== NAD(P)H-hydrate epimerase (naxe), Xenopus tropicalis [A0A5S6NBZ0] ==

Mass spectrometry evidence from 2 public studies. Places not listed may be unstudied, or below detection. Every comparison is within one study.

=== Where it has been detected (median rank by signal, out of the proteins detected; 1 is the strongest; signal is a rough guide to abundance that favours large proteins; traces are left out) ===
  embryo	rank 490 of 1900 (1 study)
  toe tip	rank 1000 of 2300 (1 study)
  back skin	rank 1200 of 2100 (1 study)
  toe tip with claw	rank 1300 of 2100 (1 study)